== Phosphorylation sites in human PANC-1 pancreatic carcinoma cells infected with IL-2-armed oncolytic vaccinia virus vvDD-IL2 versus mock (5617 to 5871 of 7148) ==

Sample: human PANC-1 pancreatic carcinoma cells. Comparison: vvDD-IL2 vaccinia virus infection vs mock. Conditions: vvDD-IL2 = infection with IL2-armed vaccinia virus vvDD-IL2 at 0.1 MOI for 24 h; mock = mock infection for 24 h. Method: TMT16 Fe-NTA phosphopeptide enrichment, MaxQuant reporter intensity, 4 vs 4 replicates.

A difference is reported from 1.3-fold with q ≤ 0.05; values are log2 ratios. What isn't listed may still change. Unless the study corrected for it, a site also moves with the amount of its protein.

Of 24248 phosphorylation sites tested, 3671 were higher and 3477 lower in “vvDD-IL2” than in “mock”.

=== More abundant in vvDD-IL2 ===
Merlin (NF2 S572) [P35240]: +0.5, 4/4 agree; Tripartite motif-containing protein 3 (TRIM3 S437) [O75382]: +0.5, 4/4 agree; Splicing factor ESS-2 homolog (ESS2 T386) [Q96DF8]: +0.5, 4/4 agree; Ubiquitin carboxyl-terminal hydrolase 31 (USP31 S1206) [Q70CQ4]: +0.5, 4/4 agree; Clathrin interactor 1 (CLINT1 S319) [Q14677]: +0.5, 4/4 agree; Partitioning defective 3 homolog (PARD3 S728) [Q8TEW0]: +0.5, 4/4 agree; Protein ELYS (AHCTF1 S1232) [Q8WYP5]: +0.5, 4/4 agree; NHS-like protein 3 (NHSL3 S333) [Q9P206]: +0.5, 4/4 agree; COP9 signalosome complex subunit 1 (GPS1 S474) [Q13098]: +0.5, 4/4 agree; Protein PML (PML S512) [P29590]: +0.5, 4/4 agree; Biorientation of chromosomes in cell division protein 1-like 1 (BOD1L1 S2964) [Q8NFC6]: +0.5, 4/4 agree; Translocation protein SEC63 homolog (SEC63 T537) [Q9UGP8]: +0.5, 4/4 agree; Protein AHNAK2 (AHNAK2 S4713) [Q8IVF2]: +0.5, 4/4 agree.
Neuroblast differentiation-associated protein AHNAK (AHNAK S5780) [Q09666]: +0.5, 4/4 agree; Serine/threonine-protein kinase PRP4 homolog (PRP4K S292) [Q13523]: +0.5, 4/4 agree; Serine/arginine-rich splicing factor 11 (SRSF11 S412) [Q05519]: +0.5, 4/4 agree; Rho guanine nucleotide exchange factor 12 (ARHGEF12 S2) [Q9NZN5]: +0.5, 4/4 agree; Neuroblast differentiation-associated protein AHNAK (AHNAK S3314) [Q09666]: +0.5, 4/4 agree; Nucleoporin NUP188 (NUP188 S1717) [Q5SRE5]: +0.5, 4/4 agree; NEDD4-binding protein 1 (N4BP1 S300) [O75113]: +0.5, 4/4 agree; Leucine zipper protein 1 (LUZP1 T777) [Q86V48]: +0.5, 4/4 agree; G patch domain-containing protein 8 (GPATCH8 S1107) [Q9UKJ3]: +0.5, 4/4 agree; Voltage-dependent calcium channel gamma-4 subunit (CACNG4 S293) [Q9UBN1]: +0.5, 4/4 agree; CGG triplet repeat-binding protein 1 (CGGBP1 S164) [Q9UFW8]: +0.5, 4/4 agree; Activating transcription factor 7-interacting protein 1 (ATF7IP S559) [Q6VMQ6]: +0.5, 4/4 agree; Cytospin-B (SPECC1 S946) [Q5M775]: +0.5, 4/4 agree.
Serine/arginine repetitive matrix protein 2 (SRRM2 S1987) [Q9UQ35]: +0.5, 4/4 agree; Nectin-2 (NECTIN2 S522) [Q92692]: +0.5, 4/4 agree; Serine/arginine repetitive matrix protein 2 (SRRM2 S1218) [Q9UQ35]: +0.5, 4/4 agree; A-kinase anchor protein 12 (AKAP12 S554) [Q02952]: +0.5, 4/4 agree; Cell division cycle protein 23 homolog (CDC23 T562) [Q9UJX2]: +0.5, 4/4 agree; Golgin subfamily A member 1 (GOLGA1 S760) [Q92805]: +0.5, 4/4 agree; Mitogen-activated protein kinase kinase kinase kinase 4 (MAP4K4 T828) [O95819]: +0.5, 4/4 agree; Pericentriolar material 1 protein (PCM1 S1231) [Q15154]: +0.5, 4/4 agree; Integrator complex subunit 3 (INTS3 S1035) [Q68E01]: +0.5, 4/4 agree; Rho GTPase-activating protein 12 (ARHGAP12 S460) [Q8IWW6]: +0.5, 4/4 agree; Transmembrane protein 237 (TMEM237 S62) [Q96Q45]: +0.5, 4/4 agree; Apoptotic chromatin condensation inducer in the nucleus (ACIN1 S400) [Q9UKV3]: +0.5, 4/4 agree; Microtubule-associated protein 1B (MAP1B S1919) [P46821]: +0.5, 4/4 agree.
Apoptotic chromatin condensation inducer in the nucleus (ACIN1 S815) [Q9UKV3]: +0.5, 4/4 agree; Transcription initiation factor TFIID subunit 2 (TAF2 S1185) [Q6P1X5]: +0.5, 4/4 agree; Microtubule-associated protein 1B (MAP1B S1915) [P46821]: +0.5, 4/4 agree; Nexilin (NEXN S160) [Q0ZGT2]: +0.5, 4/4 agree; Dyslexia-associated protein KIAA0319-like protein (KIAA0319L S1043) [Q8IZA0]: +0.5, 4/4 agree; Histone H1.10 (H1-10 S2) [Q92522]: +0.5, 4/4 agree; Cilia- and flagella-associated protein 298 (CFAP298 S267) [P57076]: +0.5, 4/4 agree; Spectrin beta chain, non-erythrocytic 1 (SPTBN1 S2128) [Q01082]: +0.5, 4/4 agree; Phosphatidylinositide phosphatase SAC2 (INPP5F S123) [Q9Y2H2]: +0.5, 4/4 agree; Protein OPG161 (OPG161 T3) [P68617] from Vaccinia virus: +0.5, 4/4 agree; TP53-binding protein 1 (TP53BP1 S500) [Q12888]: +0.5, 4/4 agree; Epidermal growth factor receptor substrate 15 (EPS15 S221) [P42566]: +0.5, 4/4 agree; Small ribosomal subunit protein eS6 (RPS6 S240) [P62753]: +0.5, 4/4 agree.
Luc7-like protein 3 (LUC7L3 S431) [O95232]: +0.5, 4/4 agree; Zinc finger protein 318 (ZNF318 S79) [Q5VUA4]: +0.5, 4/4 agree; Chromodomain-helicase-DNA-binding protein 6 (CHD6 S1839) [Q8TD26]: +0.5, 4/4 agree; Keratin, type I cytoskeletal 19 (KRT19 T286) [P08727]: +0.5, 4/4 agree; Bcl-2-associated transcription factor 1 (BCLAF1 S749) [Q9NYF8]: +0.5, 4/4 agree; Serine/arginine repetitive matrix protein 2 (SRRM2 S1878) [Q9UQ35]: +0.5, 4/4 agree; Epidermal growth factor receptor (EGFR Y1172) [P00533]: +0.5, 4/4 agree; SAFB-like transcription modulator (SLTM S378) [Q9NWH9]: +0.5, 4/4 agree; Protein SON (SON S1759) [P18583]: +0.5, 4/4 agree; THO complex subunit 2 (THOC2 S1212) [Q8NI27]: +0.5, 4/4 agree; Serine/threonine-protein kinase TAO1 (TAOK1 S974) [Q7L7X3]: +0.5, 4/4 agree; Disintegrin and metalloproteinase domain-containing protein 9 (ADAM9 Y778) [Q13443]: +0.5, 4/4 agree; Plectin (PLEC S149) [Q15149]: +0.5, 4/4 agree.
Protein OPG157 (OPG157 S69) [P68596] from Vaccinia virus: +0.5, 4/4 agree; Histone acetyltransferase KAT6A (KAT6A S941) [Q92794]: +0.5, 4/4 agree; Peptidyl-prolyl cis-trans isomerase G (PPIG S636) [Q13427]: +0.5, 4/4 agree; Chromosome alignment-maintaining phosphoprotein 1 (CHAMP1 S427) [Q96JM3]: +0.5, 4/4 agree; Serine/arginine repetitive matrix protein 1 (SRRM1 S294) [Q8IYB3]: +0.5, 4/4 agree; RNA-binding motif protein, X chromosome (RBMX S336) [P38159]: +0.5, 4/4 agree; Nuclear pore complex protein Nup214 (NUP214 T434) [P35658]: +0.5, 4/4 agree; DnaJ homolog subfamily B member 4 (DNAJB4 S38) [Q9UDY4]: +0.5, 4/4 agree; Serine/threonine-protein kinase TAO1 (TAOK1 S983) [Q7L7X3]: +0.5, 4/4 agree; RRP12-like protein (RRP12 T77) [Q5JTH9]: +0.5, 4/4 agree; Afadin (MLLT4 T1341) [J3KN01]: +0.5, 4/4 agree; Epidermal growth factor receptor substrate 15 (EPS15 S140) [P42566]: +0.5, 4/4 agree; FERM, ARHGEF and pleckstrin domain-containing protein 1 (FARP1 S514) [Q9Y4F1]: +0.5, 4/4 agree.
C-Jun-amino-terminal kinase-interacting protein 4 (SPAG9 S272) [O60271]: +0.5, 4/4 agree; Nucleolar protein 56 (NOP56 S569) [O00567]: +0.5, 4/4 agree; Sentrin-specific protease 2 (SENP2 S333) [Q9HC62]: +0.5, 4/4 agree; Disintegrin and metalloproteinase domain-containing protein 22 (ADAM22 S873) [Q9P0K1]: +0.5, 4/4 agree; Protein FAM117B (FAM117B S484) [Q6P1L5]: +0.5, 4/4 agree; Probable ATP-dependent RNA helicase DDX47 (DDX47 S9) [Q9H0S4]: +0.5, 4/4 agree; Forkhead box protein K2 (FOXK2 S239) [Q01167]: +0.5, 4/4 agree; Centromere protein H (CENPH S16) [Q9H3R5]: +0.5, 4/4 agree; Septin-6 (SEPTIN6 S411) [Q14141]: +0.5, 4/4 agree; Protein LYRIC (MTDH T458) [Q86UE4]: +0.5, 4/4 agree; E3 SUMO-protein ligase CBX4 (CBX4 S182) [O00257]: +0.5, 4/4 agree; Protein cholesin (CHLSN S59) [Q9BRJ6]: +0.5, 4/4 agree; Zinc finger protein 318 (ZNF318 S2091) [Q5VUA4]: +0.5, 4/4 agree.
Syntaxin-3 (STX3 S206) [Q13277]: +0.5, 4/4 agree; Neuroblast differentiation-associated protein AHNAK (AHNAK S5865) [Q09666]: +0.5, 4/4 agree; Chromodomain-helicase-DNA-binding protein 9 (CHD9 S2075) [Q3L8U1]: +0.5, 4/4 agree; E3 SUMO-protein ligase RanBP2 (RANBP2 S1890) [P49792]: +0.5, 4/4 agree; DNA repair protein XRCC4 (XRCC4 S260) [Q13426]: +0.5, 4/4 agree; Protocadherin-7 (PCDH7 S1000) [O60245]: +0.5, 4/4 agree; Calmin (CLMN S526) [Q96JQ2]: +0.5, 4/4 agree; F-box-like/WD repeat-containing protein TBL1XR1 (TBL1XR1 S123) [Q9BZK7]: +0.5, 4/4 agree; Intersectin-1 (ITSN1 S989) [Q15811]: +0.5, 4/4 agree; CTD small phosphatase-like protein (CTDSPL S28) [O15194]: +0.5, 4/4 agree; Tyrosine-protein kinase BAZ1B (BAZ1B S167) [Q9UIG0]: +0.5, 4/4 agree; Eukaryotic translation initiation factor 3 subunit A (EIF3A S1258) [Q14152]: +0.5, 4/4 agree; Intersectin-1 (ITSN1 T1144) [Q15811]: +0.5, 4/4 agree.
UBAP1-MVB12-associated (UMA)-domain containing protein 1 (UMAD1 S43) [C9J7I0]: +0.5, 4/4 agree; DNA polymerase epsilon subunit 3 (POLE3 S116) [Q9NRF9]: +0.5, 4/4 agree; Serrate RNA effector molecule homolog (SRRT S26) [Q9BXP5]: +0.5, 4/4 agree; Nuclear migration protein nudC (NUDC S97) [Q9Y266]: +0.5, 4/4 agree; LIM and calponin homology domains-containing protein 1 (LIMCH1 S303) [Q9UPQ0]: +0.5, 4/4 agree; Afadin (MLLT4 S565) [J3KN01]: +0.5, 4/4 agree; Pericentriolar material 1 protein (PCM1 S93) [Q15154]: +0.5, 4/4 agree; Vimentin (VIM Y53) [P08670]: +0.5, 4/4 agree; Synaptopodin (SYNPO S525) [Q8N3V7]: +0.5, 4/4 agree; Nuclear pore complex protein Nup153 (NUP153 S709) [P49790]: +0.5, 4/4 agree; Msx2-interacting protein (SPEN S623) [Q96T58]: +0.5, 4/4 agree; Methyl-CpG-binding protein 2 (MECP2 S13) [P51608]: +0.5, 4/4 agree; 182 kDa tankyrase-1-binding protein (TNKS1BP1 S963) [Q9C0C2]: +0.5, 4/4 agree.
Protein PML (PML S504) [P29590]: +0.5, 4/4 agree; Zinc finger MYM-type protein 4 (ZMYM4 S1064) [Q5VZL5]: +0.5, 4/4 agree; Neuroblast differentiation-associated protein AHNAK (AHNAK S5077) [Q09666]: +0.5, 4/4 agree; DNA-binding protein SATB (SATB2 S587) [Q9UPW6]: +0.5, 4/4 agree; Phospholipid-transporting ATPase IG (ATP11C S1110) [Q8NB49]: +0.5, 4/4 agree; Zinc finger protein 318 (ZNF318 S2192) [Q5VUA4]: +0.5, 4/4 agree; Partitioning defective 3 homolog (PARD3 S1261) [Q8TEW0]: +0.5, 4/4 agree; Disks large-associated protein 5 (DLGAP5 S787) [Q15398]: +0.5, 4/4 agree; Centrosomal protein of 131 kDa (CEP131 S114) [Q9UPN4]: +0.5, 4/4 agree; Paired box protein Pax-2 (PAX2 S292) [Q02962]: +0.5, 4/4 agree; U3 small nucleolar RNA-associated protein 14 homolog A (UTP14A S453) [Q9BVJ6]: +0.5, 4/4 agree.

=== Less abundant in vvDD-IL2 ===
Nucleolar GTP-binding protein 2 (GNL2 S580 and/or S582) [Q13823]: -0.5, 4/4 agree; Polypyrimidine tract-binding protein 2 (PTBP2 S308) [Q9UKA9]: -0.5, 4/4 agree; NUAK family SNF1-like kinase 2 (NUAK2 S435) [Q9H093]: -0.5, 4/4 agree; Microtubule-associated protein 1A (MAP1A S667) [P78559]: -0.5, 4/4 agree; Cytoplasmic dynein 1 light intermediate chain 1 (DYNC1LI1 T408) [Q9Y6G9]: -0.5, 4/4 agree; Protein phosphatase 1 regulatory subunit 12A (PPP1R12A S473) [O14974]: -0.5, 4/4 agree; Serine/threonine-protein kinase 3 (STK3 T384) [Q13188]: -0.5, 4/4 agree; Male-specific lethal 1 homolog (MSL1 S205) [Q68DK7]: -0.5, 4/4 agree; Centrosomal protein of 170 kDa (CEP170 S446) [Q5SW79]: -0.5, 4/4 agree; Fizzy-related protein homolog (FZR1 T121) [Q9UM11]: -0.5, 4/4 agree; Zinc finger homeobox protein 3 (ZFHX3 S2625) [Q15911]: -0.5, 4/4 agree; Rab11 family-interacting protein 5 (RAB11FIP5 S188) [Q9BXF6]: -0.5, 4/4 agree.
Kinesin-like protein KIF23 (KIF23 S160) [Q02241]: -0.5, 4/4 agree; Discoidin, CUB and LCCL domain-containing protein 1 (DCBLD1 S513) [Q8N8Z6]: -0.5, 4/4 agree; Vacuolar protein sorting-associated protein 72 homolog (VPS72 T103) [Q15906]: -0.5, 4/4 agree; Targeting protein for Xklp2 (TPX2 T147) [Q9ULW0]: -0.5, 4/4 agree; Rhophilin-2 (RHPN2 S642) [Q8IUC4]: -0.5, 4/4 agree; Phosphoacetylglucosamine mutase (PGM3 S64) [O95394]: -0.5, 4/4 agree; CLIP-associating protein 1 (CLASP1 S646) [Q7Z460]: -0.5, 4/4 agree; Histone H2AX (H2AX S122) [P16104]: -0.5, 4/4 agree; Neuroblast differentiation-associated protein AHNAK (AHNAK S5735) [Q09666]: -0.5, 4/4 agree; Signal-induced proliferation-associated 1-like protein 1 (SIPA1L1 S162) [O43166]: -0.5, 4/4 agree; Putative Polycomb group protein ASXL1 (ASXH1 S503) [A0A494C1R1]: -0.5, 4/4 agree; DNA mismatch repair protein Msh6 (MSH6 S830) [P52701]: -0.5, 4/4 agree.
RalBP1-associated Eps domain-containing protein 1 (REPS1 S562) [Q96D71]: -0.5, 4/4 agree; Rho GTPase-activating protein 35 (ARHGAP35 S975) [Q9NRY4]: -0.5, 4/4 agree; Rho GTPase-activating protein 4 (ARHGAP4 S419) [P98171]: -0.5, 4/4 agree; Centrosomal protein 43 (CEP43 S202) [O95684]: -0.5, 4/4 agree; Zinc finger protein 609 (ZNF609 T1057) [O15014]: -0.5, 4/4 agree; FACT complex subunit SPT16 (SUPT16H S986) [Q9Y5B9]: -0.5, 4/4 agree; TBC1 domain family member 4 (TBC1D4 S666) [O60343]: -0.5, 4/4 agree; Centrosomal protein of 164 kDa (CEP164 S359) [Q9UPV0]: -0.5, 4/4 agree; Lethal(3)malignant brain tumor-like protein 3 (L3MBTL3 S670) [Q96JM7]: -0.5, 4/4 agree; tRNA (guanine(27)-N(2))-dimethyltransferase (TRMT1L S612) [Q7Z2T5]: -0.5, 4/4 agree; Histone-lysine N-methyltransferase NSD2 (NSD2 S1214) [O96028]: -0.5, 4/4 agree; Serine/threonine-protein kinase SIK3 (SIK3 S551) [Q9Y2K2]: -0.5, 4/4 agree.
Inactive serine/threonine-protein kinase VRK3 (VRK3 S129) [Q8IV63]: -0.5, 4/4 agree; E3 ubiquitin-protein ligase NEDD4-like (NEDD4L S464) [Q96PU5]: -0.5, 4/4 agree; Erbin (ERBIN S932) [Q96RT1]: -0.5, 4/4 agree; E3 ubiquitin-protein ligase HUWE1 (HUWE1 S1903) [Q7Z6Z7]: -0.5, 4/4 agree; Zinc finger protein 609 (ZNF609 S804) [O15014]: -0.5, 4/4 agree; Bridge-like lipid transfer protein family member 3B (BLTP3B S891) [A0JNW5]: -0.5, 4/4 agree; Proliferation marker protein Ki-67 (MKI67 S2022) [P46013]: -0.5, 4/4 agree; Kinesin-like protein KIF18A (KIF18A S674) [Q8NI77]: -0.5, 4/4 agree; Condensin complex subunit 3 (NCAPG S975) [Q9BPX3]: -0.5, 4/4 agree; Ankyrin repeat and SAM domain-containing protein 1A (ANKS1A S887) [Q92625]: -0.5, 4/4 agree; Transcription factor JunD (JUND S259) [P17535]: -0.5, 4/4 agree; BCL-6 corepressor-like protein 1 (BCORL1 T1452) [Q5H9F3]: -0.5, 4/4 agree.
Phosphorylase b kinase regulatory subunit alpha, skeletal muscle isoform (PHKA1 S7) [P46020]: -0.5, 4/4 agree; Sodium bicarbonate cotransporter 3 (SLC4A7 T557) [Q9Y6M7]: -0.5, 4/4 agree; Serine/arginine repetitive matrix protein 1 (SRRM1 T385) [Q8IYB3]: -0.5, 4/4 agree; Lysine-specific demethylase 5C (KDM5C S301) [P41229]: -0.5, 4/4 agree; A-kinase anchor protein 11 (AKAP11 S1580) [Q9UKA4]: -0.5, 4/4 agree; Borealin (CDCA8 S219) [Q53HL2]: -0.5, 4/4 agree; Heterogeneous nuclear ribonucleoproteins A2/B1 (HNRNPA2B1 S259) [P22626]: -0.5, 4/4 agree; TATA box-binding protein-associated factor RNA polymerase I subunit D (TAF1D S138) [Q9H5J8]: -0.5, 4/4 agree; Amino-terminal enhancer of split (AES S140) [K7EQH5]: -0.5, 4/4 agree; Transcription factor Gibbin (AHDC1 T99) [Q5TGY3]: -0.5, 4/4 agree; BCL-6 corepressor (BCOR S571) [Q6W2J9]: -0.5, 4/4 agree; Poly(ADP-ribose) glycohydrolase (PARG S137) [Q86W56]: -0.5, 4/4 agree.
Serine/threonine/tyrosine-interacting-like protein 2 (STYXL2 S1095) [Q5VZP5]: -0.5, 4/4 agree; NHS-like protein 1 (NHSL1 S1472) [Q5SYE7]: -0.5, 4/4 agree; Serine/arginine repetitive matrix protein 2 (SRRM2 S424) [Q9UQ35]: -0.5, 4/4 agree; Microtubule-associated protein RP/EB family member 2 (MAPRE2 S223) [Q15555]: -0.5, 4/4 agree; Cytoplasmic dynein 1 light intermediate chain 1 (DYNC1LI1 S405) [Q9Y6G9]: -0.5, 4/4 agree; Transcription factor 20 (TCF20 S538) [Q9UGU0]: -0.5, 4/4 agree; [F-actin]-monooxygenase MICAL3 (MICAL3 T887) [Q7RTP6]: -0.5, 4/4 agree; Erbin (ERBIN S832) [Q96RT1]: -0.5, 4/4 agree; CKLF-like MARVEL transmembrane domain-containing protein 3 (CMTM3 T172) [Q96MX0]: -0.5, 4/4 agree; ATP-dependent RNA helicase DDX50 (DDX50 S82) [Q9BQ39]: -0.5, 4/4 agree; Lysine-specific demethylase 5B (KDM5B S1389 and/or S1390) [Q9UGL1]: -0.5, 4/4 agree; Supervillin (SVIL S707) [O95425]: -0.5, 4/4 agree.
Splicing factor C9orf78 (C9orf78 S24) [Q9NZ63]: -0.5, 4/4 agree; Homeobox protein EMX2 (EMX2 S219 and/or S221) [Q04743]: -0.5, 4/4 agree; Protein transport protein Sec61 subunit beta (SEC61B T5) [P60468]: -0.5, 4/4 agree; Neuroblast differentiation-associated protein AHNAK (AHNAK S2580) [Q09666]: -0.5, 4/4 agree; Structural maintenance of chromosomes protein 6 (SMC6 S11) [Q96SB8]: -0.5, 4/4 agree; Protein Tob1 (TOB1 S268) [P50616]: -0.5, 4/4 agree; MAP7 domain-containing protein 3 (MAP7D3 S433) [Q8IWC1]: -0.5, 4/4 agree; Kinesin-like protein (KIF3A S687) [Q9Y496]: -0.5, 4/4 agree; Protein TANC1 (TANC1 S313) [Q9C0D5]: -0.5, 4/4 agree; 182 kDa tankyrase-1-binding protein (TNKS1BP1 S435) [Q9C0C2]: -0.5, 4/4 agree; Ubiquitin carboxyl-terminal hydrolase 4 (USP4 S244) [Q13107]: -0.5, 4/4 agree; Splicing factor 3B subunit 1 (SF3B1 T142) [O75533]: -0.5, 4/4 agree.
Remodeling and spacing factor 1 (RSF1 S1064) [Q96T23]: -0.5, 4/4 agree; Nuclear autoantigenic sperm protein (NASP S189) [P49321]: -0.5, 4/4 agree; 3-phosphoinositide-dependent protein kinase 1 (PDPK1 S241) [O15530]: -0.5, 4/4 agree; Kinesin-like protein KIF18B (KIF18B S404) [Q86Y91]: -0.5, 4/4 agree; Ataxin-2 (ATXN2 S758) [Q99700]: -0.5, 4/4 agree; Ras-responsive element-binding protein 1 (RREB1 S1174) [Q92766]: -0.5, 4/4 agree; Host cell factor 1 (HCFC1 S2019) [P51610]: -0.5, 4/4 agree; Ras-related protein Rab-11B (RAB11B S78) [Q15907]: -0.5, 4/4 agree; Ubiquitin-associated protein 2-like (UBAP2L T425) [Q14157]: -0.5, 4/4 agree; Centriolar coiled-coil protein of 110 kDa (CCP110 S372) [O43303]: -0.5, 4/4 agree; Atrophin-1 (ATN1 S746) [P54259]: -0.5, 4/4 agree; Ubiquitin carboxyl-terminal hydrolase 32 (USP32 S1349) [Q8NFA0]: -0.5, 4/4 agree.
mRNA decay activator protein ZFP36L1 (ZFP36L1 S54) [Q07352]: -0.5, 4/4 agree; DNA excision repair protein ERCC-6-like (ERCC6L S1069) [Q2NKX8]: -0.5, 4/4 agree; Microtubule-associated protein 2 (MAP2 T1656) [P11137]: -0.5, 4/4 agree; Retinoblastoma-like protein 2 (RBL2 S1080) [Q08999]: -0.5, 4/4 agree; GRAM domain-containing protein 1A (GRAMD1A T57) [Q96CP6]: -0.5, 4/4 agree; Protein PRRC2B (PRRC2B S556) [Q5JSZ5]: -0.5, 4/4 agree; GPI mannosyltransferase 3 (PIGB S39) [Q92521]: -0.5, 4/4 agree; Pre-mRNA-splicing factor CWC22 homolog (CWC22 S792) [Q9HCG8]: -0.4, 4/4 agree; Splicing factor 3B subunit 1 (SF3B1 T248) [O75533]: -0.4, 4/4 agree; AMSH-like protease (STAMBPL1 S242) [Q96FJ0]: -0.4, 4/4 agree; Ubiquitin recognition factor in ER-associated degradation protein 1 (UFD1 S231) [Q92890]: -0.4, 4/4 agree; General transcription factor 3C polypeptide 1 (GTF3C1 T514) [Q12789]: -0.4, 4/4 agree.
V-set and immunoglobulin domain-containing protein 4 (VSIG4 S72 and/or S73) [Q9Y279]: -0.4, 4/4 agree; Homeobox protein TGIF1 (TGIF1 S140) [Q15583]: -0.4, 4/4 agree; Retinoblastoma-binding protein 5 (RBBP5 S497) [Q15291]: -0.4, 4/4 agree; E3 ubiquitin-protein ligase UBR4 (UBR4 T2715) [Q5T4S7]: -0.4, 4/4 agree; Translin-associated protein X (TSNAX S33) [Q99598]: -0.4, 4/4 agree; Condensin complex subunit 3 (NCAPG T931) [Q9BPX3]: -0.4, 4/4 agree; Sentrin-specific protease 1 (SENP1 T102) [Q9P0U3]: -0.4, 4/4 agree; Structure-specific endonuclease subunit EME1 (EME1 T150) [Q96AY2]: -0.4, 4/4 agree; Zinc finger and BTB domain-containing protein 9 (ZBTB9 T376) [Q96C00]: -0.4, 4/4 agree; Protein Shroom1 (SHROOM1 S308) [Q2M3G4]: -0.4, 4/4 agree; Protein DBF4 homolog A (DBF4 S359) [Q9UBU7]: -0.4, 4/4 agree; RecQ-like DNA helicase BLM (BLM S328) [P54132]: -0.4, 4/4 agree.
Cyclin-Y (CCNY S324 and/or T331) [Q8ND76]: -0.4, 4/4 agree; Trinucleotide repeat-containing gene 18 protein (TNRC18 S1989) [O15417]: -0.4, 4/4 agree; Nibrin (NBN S432) [O60934]: -0.4, 4/4 agree; M-phase phosphoprotein 9 (MPHOSPH9 S994) [Q99550]: -0.4, 4/4 agree; Serine/threonine-protein kinase LATS1 (LATS1 T612) [O95835]: -0.4, 4/4 agree; Synaptopodin (SYNPO S819) [Q8N3V7]: -0.4, 4/4 agree; Katanin-interacting protein (KATNIP S758) [O60303]: -0.4, 4/4 agree.